RHTO_00777, D-4,5 unsaturated beta-glucuronyl hydrolase, glycoside hydrolase family 88 protein, Rhodotorula toruloides [M7XQL2]

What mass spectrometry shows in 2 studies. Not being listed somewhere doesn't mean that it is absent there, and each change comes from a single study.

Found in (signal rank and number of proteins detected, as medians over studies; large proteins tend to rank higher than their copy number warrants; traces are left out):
* cultured cells	rank 1800 of 2800 (1 study)

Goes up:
* 120 h stationary phase vs 48 h exponential phase, in Rhodotorula toruloides cells grown on xylose in batch bioreactors: 3.9× (n=3)
* 168 h late stationary phase vs 48 h exponential phase, in Rhodotorula toruloides cells grown on xylose in batch bioreactors: 3.1× (n=3)